Title: OPG045 Apoptosis regulator OPG045, Vaccinia virus

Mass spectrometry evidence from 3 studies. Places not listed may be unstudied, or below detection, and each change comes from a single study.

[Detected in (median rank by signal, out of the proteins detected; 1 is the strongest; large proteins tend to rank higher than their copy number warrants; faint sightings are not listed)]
THP-1 macrophages (Homo sapiens with Vaccinia virus): rank 3800 of 7200 (1 study)

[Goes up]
vaccinia virus 4 h vs 18 h mock, in human HFFF-TERT fibroblasts: 4.4x (n=3)
vaccinia virus 6 h vs 18 h mock, in human HFFF-TERT fibroblasts: 8.3x (n=3)
vaccinia virus 8 h vs 18 h mock, in human HFFF-TERT fibroblasts: 8.9x (n=3)
vaccinia virus 12 h vs 18 h mock, in human HFFF-TERT fibroblasts: 10x (n=3); this study has 2 more such comparisons
vvDD-IL15 vaccinia virus infection vs mock, in human PANC-1 pancreatic carcinoma cells: 2.3x (n=4)
vvDD-IL2 vaccinia virus infection vs mock, in human PANC-1 pancreatic carcinoma cells: 2.3x (n=4)
MVA infection (4 h) vs mock-infected (4 h), in PMA-differentiated human THP-1 macrophages: 16x (n=2)
MVA infection (12 h) vs mock-infected (12 h), in PMA-differentiated human THP-1 macrophages: 22x (n=2)
MVA infection with cytosine arabinoside (12 h) vs mock-infected (12 h), in PMA-differentiated human THP-1 macrophages: 17x (n=2)